# wu:fb58f07 – Uncharacterized protein LOC100009654 in Danio rerio

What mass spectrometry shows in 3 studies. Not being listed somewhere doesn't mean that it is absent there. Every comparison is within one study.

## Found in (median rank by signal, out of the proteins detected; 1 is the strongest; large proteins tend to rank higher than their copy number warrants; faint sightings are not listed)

* gastrointestinal tract: rank 910 of 1700 (1 study)
* sperm: rank 2000 of 4700 (1 study)
* embryo: rank 2700 of 7700 (1 study)